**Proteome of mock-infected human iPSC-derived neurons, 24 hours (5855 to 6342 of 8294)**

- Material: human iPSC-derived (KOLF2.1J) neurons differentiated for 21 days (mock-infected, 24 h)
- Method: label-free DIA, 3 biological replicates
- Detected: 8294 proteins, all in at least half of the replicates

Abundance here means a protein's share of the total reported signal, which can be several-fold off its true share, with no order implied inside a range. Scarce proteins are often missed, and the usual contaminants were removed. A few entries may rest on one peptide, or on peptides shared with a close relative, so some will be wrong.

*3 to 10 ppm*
AATF (Protein AATF); ABCB6 (ATP-binding cassette sub-family B member 6); ABHD4 ((Lyso)-N-acylphosphatidylethanolamine lipase); ACACB (Acetyl-CoA carboxylase 2); ACAD10 (Acyl-CoA dehydrogenase family member 10); ACHE (Acetylcholinesterase); ACTR5 (Actin-related protein 5); ACTR8 (Actin-related protein 8); ACVR2B (Activin receptor type-2B); ACY1 (Aminoacylase-1); ADCK1 (AarF domain-containing protein kinase 1); ADCY2 (Adenylate cyclase type 2); ADGRA1 (Adhesion G protein-coupled receptor A1); AFTPH (Aftiphilin); AKAP6 (A-kinase anchor protein 6); ALG10B/ALG10 (Dol-P-Glc:Glc(2)Man(9)GlcNAc(2)-PP-Dol alpha-1,2-glucosyltransferase); ALG12 (Dol-P-Man:Man(7)GlcNAc(2)-PP-Dol alpha-1,6-mannosyltransferase); ANKS1B (Ankyrin repeat and sterile alpha motif domain-containing protein 1B); ANO5 (Anoctamin-5); APBB2 (Amyloid beta precursor protein binding family B member 2); APTX (Aprataxin); ARFRP1 (ADP-ribosylation factor-related protein 1); ARHGAP36 (Rho GTPase-activating protein 36); ARHGEF1 (Rho guanine nucleotide exchange factor 1); ARHGEF16 (Rho guanine nucleotide exchange factor 16).
ARSK (Arylsulfatase K); ASB6 (Ankyrin repeat and SOCS box protein 6); ASPHD1 (Aspartate beta-hydroxylase domain-containing protein 1); ATG12 (Ubiquitin-like protein ATG12); ATP6V0A2 (V-type proton ATPase 116 kDa subunit a 2); BAD (Bcl2-associated agonist of cell death); BBS1 (BBSome complex member BBS1); BBS2 (BBSome complex member BBS2); BCKDK (Branched-chain alpha-ketoacid dehydrogenase kinase); BCL7C (B-cell CLL/lymphoma 7 protein family member C); BECN1 (Beclin-1); BMPR1A (Bone morphogenetic protein receptor type-1A); BRPF1 (Peregrin); BTD (Biotinidase); C2orf49 (Ashwin); C5orf24 (UPF0461 protein C5orf24); C9orf78 (Splicing factor C9orf78); CAAP1 (Caspase activity and apoptosis inhibitor 1); CABLES2 (CDK5 and ABL1 enzyme substrate 2); CACNA1H (Voltage-dependent T-type calcium channel subunit alpha-1H); CACNA2D3 (Voltage-dependent calcium channel subunit alpha-2/delta-3); CACNG8 (Voltage-dependent calcium channel gamma-8 subunit); CALB2 (Calretinin); CANT1 (Soluble calcium-activated nucleotidase 1); CC2D1B (Coiled-coil and C2 domain-containing protein 1B).
CCDC12 (Coiled-coil domain-containing protein 12); CCDC88C (Protein Daple); CCNL1 (Cyclin-L1); CCSER1 (Serine-rich coiled-coil domain-containing protein 1); CD2BP2 (CD2 antigen cytoplasmic tail-binding protein 2); CD99L2 (CD99 antigen-like protein 2); CDH7 (Cadherin-7); CELF6 (CUGBP Elav-like family member 6); CELSR2 (Cadherin EGF LAG seven-pass G-type receptor 2); CES2 (Cocaine esterase); CHD9 (Chromodomain-helicase-DNA-binding protein 9); CHMP4A (Charged multivesicular body protein 4a); CHN2 (Beta-chimaerin); CHRNB4 (Neuronal acetylcholine receptor subunit beta-4); CHST15 (Carbohydrate sulfotransferase 15); CLK1 (Dual specificity protein kinase CLK1); CLN3 (Battenin); CLN8 (Protein CLN8); CLSTN2 (Calsyntenin-2); CMTM3 (CKLF-like MARVEL transmembrane domain-containing protein 3); CNEP1R1 (Nuclear envelope phosphatase-regulatory subunit 1); CNOT4 (CCR4-NOT transcription complex subunit 4); COG7 (Conserved oligomeric Golgi complex subunit 7); COMMD1 (COMM domain-containing protein 1); COMMD9 (COMM domain-containing protein 9).
COQ10A (Coenzyme Q-binding protein COQ10 homolog A, mitochondrial); COQ8B (Atypical kinase COQ8B, mitochondrial); CPNE2 (Copine-2); CRLF3 (Cytokine receptor-like factor 3); CRPPA (D-ribitol-5-phosphate cytidylyltransferase); CRTAP (Cartilage-associated protein); CSRP2 (Cysteine and glycine-rich protein 2); CWC15 (Spliceosome-associated protein CWC15 homolog); CYB5D2 (Neuferricin); CYB5R2 (NADH-cytochrome b5 reductase 2); CYP2U1 (Cytochrome P450 2U1); DAGLA (Diacylglycerol lipase-alpha); DAXX (Death domain-associated protein 6); DCAF11 (DDB1- and CUL4-associated factor 11); DCTD (Deoxycytidylate deaminase); DDX51 (ATP-dependent RNA helicase DDX51); DEF8 (Differentially expressed in FDCP 8 homolog); DENND11 (DENN domain-containing protein 11); DEPDC5 (GATOR1 complex protein DEPDC5); DFFB (DNA fragmentation factor subunit beta); DGKI (Diacylglycerol kinase iota); DHRSX (Polyprenol dehydrogenase); DHX32 (Putative pre-mRNA-splicing factor ATP-dependent RNA helicase DHX32); DMD (Dystrophin); DNMT3B (DNA (cytosine-5)-methyltransferase 3B).
DPM3 (Dolichol-phosphate mannosyltransferase subunit 3); DPY19L1 (Protein C-mannosyl-transferase DPY19L1); DPY30 (Protein dpy-30 homolog); DTNB (Dystrobrevin beta); DUS3L (tRNA-dihydrouridine(47) synthase [NAD(P)(+)]-like); ECE1 (Endothelin-converting enzyme 1); EEF1AKMT1 (EEF1A lysine methyltransferase 1); EEF1AKMT2 (EEF1A lysine methyltransferase 2); EMC9 (ER membrane protein complex subunit 9); EMSY (BRCA2-interacting transcriptional repressor EMSY); ENTPD4 (Ectonucleoside triphosphate diphosphohydrolase 4); EPC1 (Enhancer of polycomb homolog 1); EPHX2 (Bifunctional epoxide hydrolase 2); EPS15 (Epidermal growth factor receptor substrate 15); ESRRG (Estrogen-related receptor gamma); ETFRF1 (Electron transfer flavoprotein regulatory factor 1); EYA3 (Protein phosphatase EYA3); F11R (Junctional adhesion molecule A); FAH (Fumarylacetoacetase); FAM118A (Protein FAM118A); FAM120C (Constitutive coactivator of PPAR-gamma-like protein 2); FAM136A (Protein FAM136A); FAM151B (Protein FAM151B); FAM168A (Protein FAM168A); FAM221A (Protein FAM221A).
FANCI (Fanconi anemia group I protein); FBXL12 (F-box/LRR-repeat protein 12); FBXO4 (F-box only protein 4); FEM1B (Protein fem-1 homolog B); FGF2 (Fibroblast growth factor 2); FJX1 (Four-jointed box protein 1); FKRP (Ribitol 5-phosphate transferase FKRP); FNDC10 (Fibronectin type III domain-containing protein 10); FRMD4B (FERM domain-containing protein 4B); FTSJ1 (tRNA (cytidine(32)/guanosine(34)-2'-O)-methyltransferase); FUCA2 (Plasma alpha-L-fucosidase); GALK2 (N-acetylgalactosamine kinase); GALNT11 (Polypeptide N-acetylgalactosaminyltransferase 11); GALNT17 (Polypeptide N-acetylgalactosaminyltransferase 17); GATAD1 (GATA zinc finger domain-containing protein 1); GDF6 (Growth/differentiation factor 6); GEMIN7 (Gem-associated protein 7); GHDC (GH3 domain-containing protein); GK2 (Glycerol kinase 2); GMEB2/GMEB1 (Glucocorticoid modulatory element-binding protein 2); GNA12 (Guanine nucleotide-binding protein subunit alpha-12); GNPTAB (N-acetylglucosamine-1-phosphotransferase subunits alpha/beta); GOLGA1 (Golgin subfamily A member 1); GORASP1 (Golgi reassembly-stacking protein 1); GPATCH8 (G patch domain-containing protein 8).
GPN2 (GPN-loop GTPase 2); GTF2A2 (Transcription initiation factor IIA subunit 2); GTF2H1 (General transcription factor IIH subunit 1); GTF2H2/GTF2H2C (General transcription factor IIH subunit 2); GTF2H3 (General transcription factor IIH subunit 3); GTF2H4 (General transcription factor IIH subunit 4); GTPBP2 (GTP-binding protein 2); HCN1 (Potassium/sodium hyperpolarization-activated cyclic nucleotide-gated channel 1); HCN2 (Potassium/sodium hyperpolarization-activated cyclic nucleotide-gated channel 2); HELZ (Probable helicase with zinc finger domain); HGSNAT (Heparan-alpha-glucosaminide N-acetyltransferase); HLTF (Helicase-like transcription factor); HNF1B/HNF1A/HMBOX1 (Hepatocyte nuclear factor 1-beta); HOMER2 (Homer protein homolog 2); HPCA (Neuron-specific calcium-binding protein hippocalcin); HSD17B2 (17-beta-hydroxysteroid dehydrogenase type 2); HTD2 (Hydroxyacyl-thioester dehydratase type 2, mitochondrial); HYCC1 (Hyccin); IDUA (Alpha-L-iduronidase); IFT56 (Intraflagellar transport protein 56); IFT81 (Intraflagellar transport protein 81 homolog); IGSF9B (Protein turtle homolog B); ING4/ING5 (Inhibitor of growth protein 4); INHBE (Inhibin beta E chain); INPP5J (Phosphatidylinositol 4,5-bisphosphate 5-phosphatase A).
INTS14 (Integrator complex subunit 14); IREB2 (Iron-responsive element-binding protein 2); IRF3 (Interferon regulatory factor 3); ITFG2 (KICSTOR complex protein ITFG2); ITPKC (Inositol-trisphosphate 3-kinase C); ITPRIP (Inositol 1,4,5-trisphosphate receptor-interacting protein); JPH4 (Junctophilin-4); JUND (Transcription factor JunD); KAT8 (Histone acetyltransferase KAT8); KBTBD4 (Kelch repeat and BTB domain-containing protein 4); KCNJ5/KCNJ3 (G protein-activated inward rectifier potassium channel 4); KCTD1 (BTB/POZ domain-containing protein KCTD1); KCTD5 (BTB/POZ domain-containing protein KCTD5); KIAA0319L (Dyslexia-associated protein KIAA0319-like protein); KIAA1191 (Putative monooxygenase p33MONOX); KIAA1217 (Sickle tail protein homolog); KIAA1549L (UPF0606 protein KIAA1549L); KIAA2013 (Uncharacterized protein KIAA2013); KLHDC4 (Kelch domain-containing protein 4); KNDC1 (Kinase non-catalytic C-lobe domain-containing protein 1); KRIT1 (Krev interaction trapped protein 1); L3MBTL3 (Lethal(3)malignant brain tumor-like protein 3); LAGE3 (EKC/KEOPS complex subunit LAGE3); LANCL3 (LanC-like protein 3); LCMT2 (tRNA wybutosine-synthesizing protein 4).
LIPT2 (Octanoyl-[acyl-carrier-protein]:protein N-octanoyltransferase LIPT2, mitochondrial); LLPH (Protein LLP homolog); LPIN1 (Phosphatidate phosphatase LPIN1); LRIG2 (Leucine-rich repeats and immunoglobulin-like domains protein 2); LRRC4C (Leucine-rich repeat-containing protein 4C); LRRTM1 (Leucine-rich repeat transmembrane neuronal protein 1); LYAR (Cell growth-regulating nucleolar protein); LZTFL1 (Leucine zipper transcription factor-like protein 1); MACIR (Macrophage immunometabolism regulator); MAN2A2 (Alpha-mannosidase 2x); MAP2K5 (Dual specificity mitogen-activated protein kinase kinase 5); MAPK4 (Mitogen-activated protein kinase 4); MARCHF11 (E3 ubiquitin-protein ligase MARCHF11); MARCHF6 (E3 ubiquitin-protein ligase MARCHF6); MBTD1 (MBT domain-containing protein 1); MCOLN1 (Mucolipin-1); MED19 (Mediator of RNA polymerase II transcription subunit 19); MED20 (Mediator of RNA polymerase II transcription subunit 20); METTL15 (12S rRNA N(4)-cytidine methyltransferase METTL15); MFHAS1 (Malignant fibrous histiocytoma-amplified sequence 1); MFSD4B (Sodium-dependent glucose transporter 1); MGME1 (Mitochondrial genome maintenance exonuclease 1); MIA2/CTAGE1 (Melanoma inhibitory activity protein 2); MIB2 (E3 ubiquitin-protein ligase MIB2); MICU2 (Calcium uptake protein 2, mitochondrial).
MKS1 (Tectonic-like complex member MKS1); MMGT1 (ER membrane protein complex subunit 5); MMP17 (Matrix metalloproteinase-17); MMP2 (72 kDa type IV collagenase); MMP24 (Matrix metalloproteinase-24); MPND (MPN domain-containing protein); MRM1 (rRNA methyltransferase 1, mitochondrial); MRPS18C (Small ribosomal subunit protein bS18m); MTG1 (Mitochondrial ribosome-associated GTPase 1); MTHFD2L (Bifunctional methylenetetrahydrofolate dehydrogenase/cyclohydrolase 2, mitochondrial); MTO1 (5-taurinomethyluridine-[tRNA] synthase subunit MTO1, mitochondrial); MTSS1 (Protein MTSS 1); MTSS2 (Protein MTSS 2); MVP (Major vault protein); MZT2A/MZT2B (Mitotic-spindle organizing protein 2A); NABP2 (SOSS complex subunit B1); NAPEPLD (N-acyl-phosphatidylethanolamine-hydrolyzing phospholipase D); NATD1 (Protein NATD1); NCAPG (Condensin complex subunit 3); NDFIP1 (NEDD4 family-interacting protein 1); NEK3 (Serine/threonine-protein kinase Nek3); NELL1 (Protein kinase C-binding protein NELL1); NETO2 (Neuropilin and tolloid-like protein 2); NEU1 (Sialidase-1); NFATC2IP (NFATC2-interacting protein).
NFX1 (Transcriptional repressor NF-X1); NICN1 (Nicolin-1); NME6 (Nucleoside diphosphate kinase 6); NMRAL1 (NmrA-like family domain-containing protein 1); NOP14 (Nucleolar protein 14); NPDC1 (Neural proliferation differentiation and control protein 1); NPTX1 (Neuronal pentraxin-1); NSMCE3 (Non-structural maintenance of chromosomes element 3 homolog); NUB1 (NEDD8 ultimate buster 1); NUDT12 (NAD-capped RNA hydrolase NUDT12); NVL (Nuclear valosin-containing protein-like); NWD2 (NACHT and WD repeat domain-containing protein 2); NXPH2/NXPH1 (Neurexophilin-2); OBSL1 (Obscurin-like protein 1); OSTF1 (Osteoclast-stimulating factor 1); OTUD7B (OTU domain-containing protein 7B); PAN2 (PAN2-PAN3 deadenylation complex catalytic subunit PAN2); PAQR3 (Progestin and adipoQ receptor family member 3); PAXX (Protein PAXX); PCDH8 (Protocadherin-8); PCDHA6/PCDHA8 (Protocadherin alpha-6); PCDHB16 (Protocadherin beta-16); PCF11 (Pre-mRNA cleavage complex 2 protein Pcf11); PCMTD1 (Protein-L-isoaspartate O-methyltransferase domain-containing protein 1); PDE1C (Dual specificity calcium/calmodulin-dependent 3',5'-cyclic nucleotide phosphodiesterase 1C).
PDE4C (3',5'-cyclic-AMP phosphodiesterase 4C); PDF (Peptide deformylase, mitochondrial); PEMT (Phosphatidylethanolamine N-methyltransferase); PGGT1B (Geranylgeranyl transferase type-1 subunit beta); PHAX (Phosphorylated adapter RNA export protein); PHF3 (PHD finger protein 3); PIAS3/PIAS2 (E3 SUMO-protein ligase PIAS3); PIGG (GPI ethanolamine phosphate transferase 2, catalytic subunit); PIR (Pirin); PKN2 (Serine/threonine-protein kinase N2); PLEKHA3 (Pleckstrin homology domain-containing family A member 3); PLPP1 (Phospholipid phosphatase 1); PMS2 (Mismatch repair endonuclease PMS2); POLD3 (DNA polymerase delta subunit 3); POLR3C (DNA-directed RNA polymerase III subunit RPC3); POLR3E (DNA-directed RNA polymerase III subunit RPC5); POM121B/POM121C/POM121 (Putative nuclear envelope pore membrane protein POM 121B); POU6F2 (POU domain, class 6, transcription factor 2); PPAN (Suppressor of SWI4 1 homolog); PPHLN1 (Periphilin-1); PPIL2 (RING-type E3 ubiquitin-protein ligase PPIL2); PPP1R37 (Protein phosphatase 1 regulatory subunit 37); PPP2R2B (Serine/threonine-protein phosphatase 2A 55 kDa regulatory subunit B beta isoform); PPP2R2C (Serine/threonine-protein phosphatase 2A 55 kDa regulatory subunit B gamma isoform); PRKAR1B (cAMP-dependent protein kinase type I-beta regulatory subunit).
PRMT3 (Protein arginine N-methyltransferase 3); PRMT7 (Protein arginine N-methyltransferase 7); PRODH (Proline dehydrogenase 1, mitochondrial); PROS1 (Vitamin K-dependent protein S); PRSS23 (Serine protease 23); PSD (PH and SEC7 domain-containing protein 1); PSMG4 (Proteasome assembly chaperone 4); PTGIS (Prostacyclin synthase); PTPRN (Receptor-type tyrosine-protein phosphatase-like N); PTRH1 (Peptidyl-tRNA hydrolase); PWWP2A (PWWP domain-containing protein 2A); PWWP3A (PWWP domain-containing DNA repair factor 3A); QPCT (Glutaminyl-peptide cyclotransferase); R3HDM2 (R3H domain-containing protein 2); RAB11FIP5 (Rab11 family-interacting protein 5); RAB28 (Ras-related protein Rab-28); RAD17 (Cell cycle checkpoint protein RAD17); RAD18 (E3 ubiquitin-protein ligase RAD18); RAD9A (Cell cycle checkpoint control protein RAD9A); RADIL (Ras-associating and dilute domain-containing protein); RALGDS (Ral guanine nucleotide dissociation stimulator); RALGPS1 (Ras-specific guanine nucleotide-releasing factor RalGPS1); RAMAC (RNA guanine-N7 methyltransferase activating subunit); RC3H2 (Roquin-2); RERE (Arginine-glutamic acid dipeptide repeats protein).
RETREG1 (Reticulophagy regulator 1); RGMB (Repulsive guidance molecule B); RHBDD3 (Rhomboid domain-containing protein 3); RICTOR (Rapamycin-insensitive companion of mTOR); RIMKLB (Beta-citrylglutamate synthase B); RIOX1 (Ribosomal oxygenase 1); RNASEH2A (Ribonuclease H2 subunit A); RNASEH2C (Ribonuclease H2 subunit C); RND3 (Rho-related GTP-binding protein RhoE); RNF130 (E3 ubiquitin-protein ligase RNF130); RNF14 (E3 ubiquitin-protein ligase RNF14); RNF152 (E3 ubiquitin-protein ligase RNF152); RNF213 (E3 ubiquitin-protein ligase RNF213); RNFT2 (E3 ubiquitin-protein ligase RNFT2); RPL37 (Large ribosomal subunit protein eL37); RPP25L (Ribonuclease P protein subunit p25-like protein); RPS19BP1 (Active regulator of SIRT1); RPS6KA5/RPS6KA4 (Ribosomal protein S6 kinase alpha-5); RRAGB (Ras-related GTP-binding protein B); RRP7A (Ribosomal RNA-processing protein 7 homolog A); RUSC1 (AP-4 complex accessory subunit RUSC1); SAMD1 (Sterile alpha motif domain-containing protein 1); SCN7A (Sodium channel protein type 7 subunit alpha); SCYL3 (Protein-associating with the carboxyl-terminal domain of ezrin); SEC24D (Protein transport protein Sec24D).
SELENON (Selenoprotein N); SELENOO (Protein adenylyltransferase SelO, mitochondrial); SETD1A (Histone-lysine N-methyltransferase SETD1A); SETD2 (Histone-lysine N-methyltransferase SETD2); SETD7 (Histone-lysine N-methyltransferase SETD7); SETD9 (SET domain-containing protein 9); SF3B5 (Splicing factor 3B subunit 5); SGSM1 (Small G protein signaling modulator 1); SH3BP5L (SH3 domain-binding protein 5-like); SHISA6 (Protein shisa-6); SHROOM3/SHROOM2/SHROOM4 (Protein Shroom3); SIDT2 (SID1 transmembrane family member 2); SIM1 (Single-minded homolog 1); SIRT6 (NAD-dependent protein deacylase sirtuin-6); SLC11A2 (Natural resistance-associated macrophage protein 2); SLC17A5 (Sialin); SLC25A19 (Mitochondrial thiamine pyrophosphate carrier); SLC25A32 (Solute carrier family 25 member 32); SLC25A44 (Solute carrier family 25 member 44); SLC26A6 (Solute carrier family 26 member 6); SLC2A13 (Proton myo-inositol cotransporter); SLC35C1 (GDP-fucose transporter 1); SLC37A4 (Glucose-6-phosphate exchanger SLC37A4); SLC39A11 (Zinc transporter ZIP11); SLC39A3 (Zinc transporter ZIP3).
SLC43A3 (Equilibrative nucleobase transporter 1); SLC44A5 (Choline transporter-like protein 5); SLC8A3 (Sodium/calcium exchanger 3); SLC9B2 (Sodium/hydrogen exchanger 9B2); SLITRK1 (SLIT and NTRK-like protein 1); SLU7 (Pre-mRNA-splicing factor SLU7); SMAP (Small acidic protein); SNUPN (Snurportin-1); SOAT1 (Sterol O-acyltransferase 1); SOWAHC (Ankyrin repeat domain-containing protein SOWAHC); SOX11 (Transcription factor SOX-11); SPATA2L (Spermatogenesis-associated protein 2-like protein); SPATS2L (SPATS2-like protein); SPECC1 (Cytospin-B); SPIN2B/SPIN2A (Spindlin-2B); SPPL2A (Signal peptide peptidase-like 2A); SPRY2 (Protein sprouty homolog 2); STAT2 (Signal transducer and activator of transcription 2); STK33 (Serine/threonine-protein kinase 33); STOM (Stomatin); STOML1 (Stomatin-like protein 1); STRADA (STE20-related kinase adapter protein alpha); STX2 (Syntaxin-2); STXBP5L (Syntaxin-binding protein 5-like); SUDS3 (Sin3 histone deacetylase corepressor complex component SDS3).
SULT1A2/SULT1A1 (Sulfotransferase 1A2); SUPT3H (Transcription initiation protein SPT3 homolog); SVIL (Supervillin); SWAP70 (Switch-associated protein 70); SYBU (Syntabulin); SYF2 (Pre-mRNA-splicing factor SYF2); SYK (Tyrosine-protein kinase SYK); TAX1BP1 (Tax1-binding protein 1); TBC1D16 (TBC1 domain family member 16); TBC1D19 (TBC1 domain family member 19); TBC1D20 (TBC1 domain family member 20); TCEA2 (Transcription elongation factor A protein 2); TDRD7 (Tudor domain-containing protein 7); TFB2M (Dimethyladenosine transferase 2, mitochondrial); THADA (tRNA (32-2'-O)-methyltransferase regulator THADA); THAP12 (52 kDa repressor of the inhibitor of the protein kinase); THSD7B (Thrombospondin type-1 domain-containing protein 7B); TIMM9 (Mitochondrial import inner membrane translocase subunit Tim9); TJP2 (Tight junction protein 2); TLK1/TLK2 (Serine/threonine-protein kinase tousled-like 1); TM2D2 (TM2 domain-containing protein 2); TMCC2 (Transmembrane and coiled-coil domains protein 2); TMEM130 (Transmembrane protein 130); TMEM151B (Transmembrane protein 151B); TMEM178A (Transmembrane protein 178A).
TMEM186 (Transmembrane protein 186); TMEM223 (Transmembrane protein 223); TMEM38A (Trimeric intracellular cation channel type A); TMEM50A (Transmembrane protein 50A); TMEM53 (Transmembrane protein 53); TMEM59L (Transmembrane protein 59-like); TOE1 (Target of EGR1 protein 1); TOR1B (Torsin-1B); TRABD (TraB domain-containing protein); TRIM4 (E3 ubiquitin-protein ligase TRIM4); TRIM9 (E3 ubiquitin-protein ligase TRIM9); TRIP13 (Pachytene checkpoint protein 2 homolog); TRMU (Mitochondrial tRNA-specific 2-thiouridylase 1); TSPAN4 (Tetraspanin-4); TSPYL1 (Testis-specific Y-encoded-like protein 1); TTC1 (Tetratricopeptide repeat protein 1); TTC21B (Tetratricopeptide repeat protein 21B); TTC38 (Tetratricopeptide repeat protein 38); TTF2 (Transcription termination factor 2); TTI2 (TELO2-interacting protein 2); TTLL1 (Polyglutamylase complex subunit TTLL1); TUBA8 (Tubulin alpha-8 chain); TWNK (Twinkle mtDNA helicase); UBAP2 (Ubiquitin-associated protein 2); UBE2F (NEDD8-conjugating enzyme UBE2F).
UBL4A (Ubiquitin-like protein 4A); URB1 (Nucleolar pre-ribosomal-associated protein 1); URGCP (Up-regulator of cell proliferation); USB1 (U6 snRNA phosphodiesterase 1); UXT (Protein UXT); VHL (von Hippel-Lindau disease tumor suppressor); VPS13D (Intermembrane lipid transfer protein VPS13D); VPS37C (Vacuolar protein sorting-associated protein 37C); VPS54 (Vacuolar protein sorting-associated protein 54); VWA8 (von Willebrand factor A domain-containing protein 8); WASHC2C (WASH complex subunit 2C); WDCP (WD repeat and coiled-coil-containing protein); WDFY2 (WD repeat and FYVE domain-containing protein 2); WDHD1 (WD repeat and HMG-box DNA-binding protein 1); WDR35 (WD repeat-containing protein 35); WDR55 (WD repeat-containing protein 55); WDR59 (GATOR2 complex protein WDR59); WDR73 (Integrator complex assembly factor WDR73); WDR89 (WD repeat-containing protein 89); WDTC1 (WD and tetratricopeptide repeats protein 1); WWOX (WW domain-containing oxidoreductase); XRCC4 (DNA repair protein XRCC4); YAF2 (YY1-associated factor 2); ZDHHC21 (Palmitoyltransferase ZDHHC21); ZDHHC6 (Palmitoyltransferase ZDHHC6).
ZFAND2B (AN1-type zinc finger protein 2B); ZFYVE16 (Zinc finger FYVE domain-containing protein 16); ZGPAT (Zinc finger CCCH-type with G patch domain-containing protein); ZHX1 (Zinc fingers and homeoboxes protein 1); ZMYND11 (Zinc finger MYND domain-containing protein 11); ZNF136/ZNF433/ZNF778/… (Zinc finger protein 136); ZNF281 (Zinc finger protein 281); ZNF324/ZNF324B (Zinc finger protein 324A); ZNF330 (Zinc finger protein 330); ZNF48 (Zinc finger protein 48); ZNF629 (Zinc finger protein 629); ZNF689 (Zinc finger protein 689); ZNF787 (Zinc finger protein 787).